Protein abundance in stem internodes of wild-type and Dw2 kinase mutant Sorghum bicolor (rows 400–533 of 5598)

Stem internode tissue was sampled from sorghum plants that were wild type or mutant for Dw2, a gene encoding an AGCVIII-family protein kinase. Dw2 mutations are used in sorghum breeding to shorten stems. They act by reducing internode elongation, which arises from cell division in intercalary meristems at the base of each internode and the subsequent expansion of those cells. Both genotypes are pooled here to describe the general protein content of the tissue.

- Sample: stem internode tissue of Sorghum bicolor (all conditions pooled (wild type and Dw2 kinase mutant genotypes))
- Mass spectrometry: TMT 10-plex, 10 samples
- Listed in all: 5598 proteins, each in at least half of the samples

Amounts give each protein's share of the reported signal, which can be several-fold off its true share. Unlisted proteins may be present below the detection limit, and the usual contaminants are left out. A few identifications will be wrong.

rank	id	description	share (%)
400	Sobic.001G197000.1	Arabidopsis S-adenosyl-L-methionine-dependent methyltransferases superfamily protein Rice dehydration response related protein, putative, expressed	0.055
401	Sobic.002G221900.1	Arabidopsis ethylene-forming enzyme Rice 1-aminocyclopropane-1-carboxylate oxidase protein, putative, expressed	0.054
402	Sobic.010G241000.1	Arabidopsis photosystem II subunit O-2 Rice oxygen-evolving enhancer protein 1, chloroplast precursor, putative, expressed	0.054
403	Sobic.004G233700.1	Arabidopsis Glycosyl hydrolase family protein Rice glycosyl hydrolase family 3 protein, putative, expressed	0.054
404	Sobic.001G260800.3	Arabidopsis alanine aminotransferase 2 Rice aminotransferase, classes I and II, domain containing protein, expressed	0.054
405	Sobic.010G218400.1	Arabidopsis vacuolar ATP synthase subunit A Rice ATP synthase, putative, expressed	0.054
406	Sobic.009G180800.1	Arabidopsis glutamate-1-semialdehyde 2,1-aminomutase 2 Rice aminotransferase, putative, expressed	0.054
407	Sobic.004G133700.3	Arabidopsis Apoptosis inhibitory protein 5 (API5) Rice apoptosis inhibitor 5, putative, expressed	0.054
408	Sobic.003G038100.1	Arabidopsis glutamine-tRNA ligase, putative / glutaminyl-tRNA synthetase, putative / GlnRS, putative Rice glutaminyl-tRNA synthetase, putative, expressed	0.054
409	Sobic.003G189000.2	Arabidopsis RAB GTPase homolog 1C Rice ras-related protein, putative, expressed	0.054
410	Sobic.010G073700.1	Arabidopsis chaperonin 20 Rice chaperonin, putative, expressed	0.054
411	Sobic.007G212600.1	Arabidopsis ribosomal protein S15A Rice 40S ribosomal protein S15a, putative, expressed	0.054
412	Sobic.001G377800.2	Arabidopsis Ribosomal protein L18e/L15 superfamily protein Rice 60S ribosomal protein L18-3, putative, expressed	0.054
413	Sobic.010G094800.1	Arabidopsis Rice pro-resilin precursor, putative, expressed	0.054
414	Sobic.004G260100.1	Arabidopsis tetratricopeptide repeat (TPR)-containing protein Rice tetratricopeptide repeat, putative, expressed	0.053
415	Sobic.001G366700.1	Arabidopsis villin 2 Rice villin protein, putative, expressed	0.053
416	Sobic.002G246700.1	Arabidopsis eukaryotic translation initiation factor 3C Rice eukaryotic translation initiation factor 3 subunit C, putative, expressed	0.053
417	Sobic.007G186300.1	Arabidopsis ankyrin repeat-containing protein 2 Rice ankyrin repeat domain containing protein, putative, expressed	0.053
418	Sobic.001G447300.1	Arabidopsis RNAse l inhibitor protein 2 Rice ATP-binding cassette sub-family E member 1, putative, expressed	0.053
419	Sobic.004G182500.1	Arabidopsis glyoxylate reductase 1 Rice NAD binding domain of 6-phosphogluconate dehydrogenase containing protein, expressed	0.053
420	Sobic.008G185900.1	Arabidopsis cold, circadian rhythm, and rna binding 2 Rice RNA recognition motif containing protein, expressed	0.053
421	Sobic.002G044000.1	Arabidopsis Transducin/WD40 repeat-like superfamily protein Rice WD domain, G-beta repeat domain containing protein, expressed	0.053
422	Sobic.010G108900.1	Arabidopsis Rad23 UV excision repair protein family Rice RAD23 DNA repair protein, putative, expressed	0.053
423	Sobic.002G132600.1	Arabidopsis embryo defective 3012 Rice	0.053
424	Sobic.001G483100.1	Arabidopsis proteasome alpha subunit A1 Rice peptidase, T1 family, putative, expressed	0.053
425	Sobic.003G386000.1	Arabidopsis pfkB-like carbohydrate kinase family protein Rice kinase, pfkB family, putative, expressed	0.053
426	Sobic.003G280700.1	Arabidopsis Ribosomal protein S24e family protein Rice 40S ribosomal protein S24, putative, expressed	0.053
427	Sobic.004G000400.1	Arabidopsis PDI-like 1-4 Rice OsPDIL1-4 protein disulfide isomerase PDIL1-4, expressed	0.052
428	Sobic.002G160400.1	Arabidopsis ADP glucose pyrophosphorylase 1 Rice glucose-1-phosphate adenylyltransferase large subunit, chloroplast precursor, putative, expressed	0.052
429	Sobic.003G089100.1	Arabidopsis transducin family protein / WD-40 repeat family protein Rice WD domain, G-beta repeat domain containing protein, expressed	0.052
430	Sobic.008G038600.1	Arabidopsis Pyridoxal-dependent decarboxylase family protein Rice pyridoxal-dependent decarboxylase protein, putative, expressed	0.052
431	Sobic.002G222200.1	Arabidopsis PDI-like 2-2 Rice OsPDIL2-3 protein disulfide isomerase PDIL2-3, expressed	0.052
432	Sobic.004G032000.1	Arabidopsis proteasome alpha subunit F1 Rice peptidase, T1 family, putative, expressed	0.052
433	Sobic.005G188100.1	Arabidopsis 20S proteasome alpha subunit E1 Rice peptidase, T1 family, putative, expressed	0.052
434	Sobic.003G072500.1	Arabidopsis XH/XS domain-containing protein Rice transcription factor X1, putative, expressed	0.052
435	Sobic.007G165600.1	Arabidopsis Peptidase M1 family protein Rice aminopeptidase, putative, expressed	0.052
436	Sobic.001G449700.1	Arabidopsis allene oxide synthase Rice cytochrome P450, putative, expressed	0.052
437	Sobic.001G178400.1	Arabidopsis lysyl-tRNA synthetase 1 Rice tRNA synthetases class II domain containing protein, expressed	0.052
438	Sobic.006G050500.2	Arabidopsis Phosphoenolpyruvate carboxylase family protein Rice methylisocitrate lyase 2, putative, expressed	0.052
439	Sobic.010G053600.3	Arabidopsis Pre-mRNA-processing-splicing factor Rice pre-mRNA-processing-splicing factor 8, putative, expressed	0.052
440	Sobic.004G056400.1	Arabidopsis glyceraldehyde-3-phosphate dehydrogenase of plastid 2 Rice glyceraldehyde-3-phosphate dehydrogenase, putative, expressed	0.052
441	Sobic.004G020000.1	Arabidopsis Translation initiation factor eIF3 subunit Rice translation initiation factor eIF3 subunit, putative, expressed	0.052
442	Sobic.001G522000.1	Arabidopsis ADP/ATP carrier 3 Rice mitochondrial carrier protein, putative, expressed	0.052
443	Sobic.005G162500.1	Arabidopsis ubiquitin-specific protease 12 Rice ubiquitin carboxyl-terminal hydrolase, putative, expressed	0.052
444	Sobic.001G457000.1	Arabidopsis gamma subunit of Mt ATP synthase Rice ATP synthase gamma chain, putative, expressed	0.052
445	Sobic.001G514300.4	Arabidopsis glutathione S-transferase phi 8 Rice glutathione S-transferase, putative, expressed	0.052
446	Sobic.002G005600.1	Arabidopsis Aldolase-type TIM barrel family protein Rice SOR/SNZ family protein, putative, expressed	0.051
447	Sobic.005G005700.1	Arabidopsis meristematic receptor-like kinase Rice inactive receptor kinase At2g26730 precursor, putative, expressed	0.051
448	Sobic.003G322400.1	Arabidopsis Ribosomal protein S25 family protein Rice 40S ribosomal protein S25, putative, expressed	0.051
449	Sobic.009G163800.1	Arabidopsis Ribosomal protein L36e family protein Rice 60S ribosomal protein L36-2, putative, expressed	0.051
450	Sobic.004G327500.1	Arabidopsis nudix hydrolase homolog 3 Rice hydrolase, NUDIX family, domain containing protein, expressed	0.051
451	Sobic.003G254300.1	Arabidopsis thioredoxin-dependent peroxidase 1 Rice peroxiredoxin, putative, expressed	0.051
452	Sobic.006G237200.1		0.051
453	Sobic.003G397900.1	Arabidopsis ribophorin II (RPN2) family protein Rice dolichyl-diphosphooligosaccharide--protein glycosyltransferase 63 kDasubunit precursor, putative, expressed	0.051
454	Sobic.001G436200.1	Arabidopsis Ribosomal protein S10p/S20e family protein Rice S10/S20 domain containing ribosomal protein, putative, expressed	0.051
455	Sobic.002G230600.1	Arabidopsis phosphoglucose isomerase 1 Rice glucose-6-phosphate isomerase, putative, expressed	0.051
456	Sobic.001G097100.4	Arabidopsis serine transhydroxymethyltransferase 1 Rice serine hydroxymethyltransferase, mitochondrial precursor, putative, expressed	0.051
457	Sobic.001G371100.1	Arabidopsis homolog of nucleolar protein NOP56 Rice nucleolar protein 5A, putative, expressed	0.051
458	Sobic.007G111700.1	Arabidopsis glutathione S-transferase F11 Rice glutathione S-transferase, C-terminal domain containing protein, expressed	0.05
459	Sobic.002G317600.1	Arabidopsis endoribonuclease L-PSP family protein Rice endoribonuclease, putative, expressed	0.05
460	Sobic.002G426400.1	Arabidopsis lon protease 1 Rice OsLonP3 - Putative Lon protease homologue, expressed	0.05
461	Sobic.009G001500.1	Arabidopsis cyclophilin 20-2 Rice peptidyl-prolyl cis-trans isomerase, putative, expressed	0.05
462	Sobic.002G068300.1	Arabidopsis vesicle-associated membrane protein 726 Rice vesicle-associated membrane protein, putative, expressed	0.049
463	Sobic.003G078200.1	Arabidopsis Translation protein SH3-like family protein Rice ribosomal protein L24, putative, expressed	0.049
464	Sobic.003G008600.1	Arabidopsis RNA polymerase I-associated factor PAF67 Rice eukaryotic translation initiation factor 3 subunit E-interacting protein, putative, expressed	0.049
465	Sobic.004G096500.1	Arabidopsis KH domain-containing protein Rice KH domain-containing protein, putative, expressed	0.049
466	Sobic.004G162000.1	Arabidopsis rotamase CYP 3 Rice peptidyl-prolyl cis-trans isomerase, putative, expressed	0.049
467	Sobic.004G343200.1	Arabidopsis GroES-like zinc-binding dehydrogenase family protein Rice dehydrogenase, putative, expressed	0.049
468	Sobic.008G083400.1	Arabidopsis arginosuccinate synthase family Rice argininosuccinate synthase, chloroplast precursor, putative, expressed	0.049
469	Sobic.007G022500.1	Arabidopsis eukaryotic translation initiation factor 3G1 Rice RNA recognition motif containing protein, putative, expressed	0.049
470	Sobic.003G115100.1	Arabidopsis importin alpha isoform 1 Rice importin subunit alpha, putative, expressed	0.049
471	Sobic.008G031000.1	Arabidopsis lipid transfer protein 1 Rice LTPL25 - Protease inhibitor/seed storage/LTP family protein precursor, expressed	0.049
472	Sobic.001G365200.1	Arabidopsis D-aminoacid aminotransferase-like PLP-dependent enzymes superfamily protein Rice aminotransferase domain containing protein, putative, expressed	0.048
473	Sobic.001G226000.1	Arabidopsis MOS4-associated complex 3A Rice WD domain, G-beta repeat domain containing protein, expressed	0.048
474	Sobic.002G028700.1	Arabidopsis succinate dehydrogenase 1-1 Rice succinate dehydrogenase flavoprotein subunit,mitochondrial precursor, putative, expressed	0.048
475	Sobic.001G378800.3	Arabidopsis FUMARASE 2 Rice fumarate hydratase, mitochondrial precursor, putative, expressed	0.048
476	Sobic.010G275200.1	Arabidopsis high mobility group B3 Rice HMG1/2, putative, expressed	0.048
477	Sobic.010G224900.1	Arabidopsis tubulin beta chain 2 Rice tubulin/FtsZ domain containing protein, putative, expressed	0.048
478	Sobic.003G096000.2	Arabidopsis Aldolase superfamily protein Rice fructose-bisphospate aldolase isozyme, putative, expressed	0.048
479	Sobic.010G019900.1	Arabidopsis NAD(P)-linked oxidoreductase superfamily protein Rice oxidoreductase, aldo/keto reductase family protein, putative, expressed	0.048
480	Sobic.009G059600.2	Arabidopsis Kinase interacting (KIP1-like) family protein Rice KIP1, putative, expressed	0.048
481	Sobic.009G245000.2	Arabidopsis ADPGLC-PPase large subunit Rice glucose-1-phosphate adenylyltransferase large subunit, chloroplast precursor, putative, expressed	0.048
482	Sobic.009G076400.1	Arabidopsis Ribosomal protein L22p/L17e family protein Rice ribosomal protein L22, putative, expressed	0.048
483	Sobic.002G301200.1	Arabidopsis SERINE CARBOXYPEPTIDASE-LIKE 49 Rice OsSCP39 - Putative Serine Carboxypeptidase homologue, expressed	0.048
484	Sobic.001G128400.1	Arabidopsis 20S proteasome beta subunit D1 Rice peptidase, T1 family, putative, expressed	0.048
485	Sobic.009G233400.1	Arabidopsis Ribosomal protein L18ae/LX family protein Rice 60S ribosomal protein L18a, putative, expressed	0.048
486	Sobic.002G396700.1	Arabidopsis 51 kDa subunit of complex I Rice NADH-ubiquinone oxidoreductase 51 kDa subunit, mitochondrial precursor, putative, expressed	0.048
487	Sobic.004G347600.2	Arabidopsis vacuolar ATP synthase subunit H family protein Rice vacuolar ATP synthase subunit H, putative, expressed	0.048
488	Sobic.004G034700.1	Arabidopsis Cleavage and polyadenylation specificity factor (CPSF) A subunit protein Rice cleavage and polyadenylation specificity factor, putative, expressed	0.048
489	Sobic.003G110100.1	Arabidopsis O-acetylserine (thiol) lyase B Rice cysteine synthase, mitochondrial precursor, putative, expressed	0.048
490	Sobic.010G106900.1	Arabidopsis ketose-bisphosphate aldolase class-II family protein Rice NAD binding domain of 6-phosphogluconate dehydrogenase containing protein, expressed	0.047
491	Sobic.003G242000.1	Arabidopsis AMP-dependent synthetase and ligase family protein Rice AMP-binding enzyme, putative, expressed	0.047
492	Sobic.009G087000.1	Arabidopsis minichromosome maintenance (MCM2/3/5) family protein Rice MCM6 - Putative minichromosome maintenance MCM complex subunit 6, expressed	0.047
493	Sobic.009G224600.1	Arabidopsis syntaxin of plants 71 Rice SNARE domain containing protein, putative, expressed	0.047
494	Sobic.001G498400.1	Arabidopsis P-loop containing nucleoside triphosphate hydrolases superfamily protein Rice DEAD-box ATP-dependent RNA helicase, putative, expressed	0.047
495	Sobic.007G038600.1	Arabidopsis monodehydroascorbate reductase 6 Rice monodehydroascorbate reductase, putative, expressed	0.047
496	Sobic.004G318100.1	Arabidopsis P-loop containing nucleoside triphosphate hydrolases superfamily protein Rice adenylate kinase, putative, expressed	0.047
497	Sobic.007G108100.1	Arabidopsis HSP20-like chaperones superfamily protein Rice co-chaperone protein SBA1, putative, expressed	0.047
498	Sobic.001G010700.1	Arabidopsis 26S proteasome regulatory subunit, putative (RPN5) Rice proteasome subunit, putative, expressed	0.047
499	Sobic.006G066800.2	Arabidopsis starch branching enzyme 2.2 Rice 1,4-alpha-glucan-branching enzyme, chloroplast precursor, putative, expressed	0.047
500	Sobic.010G172400.1	Arabidopsis transmembrane nine 7 Rice transmembrane 9 superfamily member, putative, expressed	0.047
501	Sobic.010G041600.1	Arabidopsis profilin 3 Rice profilin domain containing protein, expressed	0.047
502	Sobic.002G071000.1	Arabidopsis P-loop containing nucleoside triphosphate hydrolases superfamily protein Rice DEAD-box ATP-dependent RNA helicase, putative, expressed	0.046
503	Sobic.002G177400.1	Arabidopsis Protein of unknown function (DUF810) Rice expressed protein	0.046
504	Sobic.003G404500.1	Arabidopsis dynamin-related protein 3A Rice dynamin family protein, putative, expressed	0.046
505	Sobic.003G401200.1	Arabidopsis selenium-binding protein 1 Rice selenium-binding protein, putative, expressed	0.046
506	Sobic.002G075900.1		0.046
507	Sobic.010G070500.1	Arabidopsis Ribosomal protein L35Ae family protein Rice 60S ribosomal protein L35a-3, putative, expressed	0.046
508	Sobic.010G275500.1	Arabidopsis Calcium-binding EF hand family protein Rice EF hand family protein, putative, expressed	0.046
509	Sobic.005G005500.1	Arabidopsis Tautomerase/MIF superfamily protein Rice macrophage migration inhibitory factor, putative, expressed	0.046
510	Sobic.010G279000.1	Arabidopsis Clathrin light chain protein Rice expressed protein	0.046
511	Sobic.005G059500.1	Arabidopsis ARM repeat superfamily protein Rice expressed protein	0.046
512	Sobic.003G152200.1	Arabidopsis Peroxidase superfamily protein Rice peroxidase precursor, putative, expressed	0.046
513	Sobic.009G172950.1	Arabidopsis Minichromosome maintenance (MCM2/3/5) family protein Rice MCM3 - Putative minichromosome maintenance MCM complex subunit 3, expressed	0.046
514	Sobic.009G253400.1	Arabidopsis Hyaluronan / mRNA binding family Rice hyaluronan/mRNA binding family domain containing protein, expressed	0.046
515	Sobic.008G135600.1	Arabidopsis Pathogenesis-related thaumatin superfamily protein Rice osmotin, putative, expressed	0.046
516	Sobic.002G159500.1	Arabidopsis MMS ZWEI homologue 3 Rice ubiquitin-conjugating enzyme, putative, expressed	0.046
517	Sobic.001G170700.1	Arabidopsis Subtilase family protein Rice OsSub30 - Putative Subtilisin homologue, expressed	0.046
518	Sobic.003G365300.1	Arabidopsis sorting nexin 1 Rice sorting nexin 1, putative, expressed	0.046
519	Sobic.001G295200.1	Arabidopsis Nucleoside diphosphate kinase family protein Rice nucleoside diphosphate kinase, putative, expressed	0.046
520	Sobic.003G208800.1	Arabidopsis Eukaryotic aspartyl protease family protein Rice aspartic proteinase, putative, expressed	0.045
521	Sobic.007G017400.2	Arabidopsis RNA-binding (RRM/RBD/RNP motifs) family protein Rice RNA recognition motif containing protein, expressed	0.045
522	Sobic.009G233200.5	Arabidopsis sucrose phosphate synthase 1F Rice sucrose-phosphate synthase, putative, expressed	0.045
523	Sobic.009G231700.1	Arabidopsis Guanylate-binding family protein Rice GTP binding protein, putative, expressed	0.045
524	Sobic.007G011600.1	Arabidopsis KH domain-containing protein Rice KH domain-containing protein, putative, expressed	0.045
525	Sobic.001G423300.1	Arabidopsis translocon at the outer envelope membrane of chloroplasts 75-III Rice outer membrane protein, OMP85 family, putative, expressed	0.045
526	Sobic.010G085100.1	Arabidopsis kinesin like protein for actin based chloroplast movement 1 Rice geminivirus Rep-interacting motor protein, putative, expressed	0.045
527	Sobic.006G012500.1	Arabidopsis Sec23/Sec24 protein transport family protein Rice protein transport protein Sec24-like, putative, expressed	0.045
528	Sobic.003G005800.3	Arabidopsis plasma-membrane associated cation-binding protein 1 Rice salt stress root protein RS1, putative, expressed	0.045
529	Sobic.001G404100.1	Arabidopsis Eukaryotic translation initiation factor 2 subunit 1 Rice expressed protein	0.045
530	Sobic.009G066900.1	Arabidopsis Heat shock protein 70 (Hsp 70) family protein Rice DnaK family protein, putative, expressed	0.045
531	Sobic.001G486700.1	Arabidopsis adenylosuccinate synthase Rice adenylosuccinate synthetase, chloroplast precursor, putative, expressed	0.045
532	Sobic.001G089000.1	Arabidopsis Glycosyl hydrolase family protein Rice periplasmic beta-glucosidase precursor, putative, expressed	0.045
533	Sobic.001G458700.1	Arabidopsis regulatory particle triple-A ATPase 3 Rice 26S protease regulatory subunit 6B, putative, expressed	0.045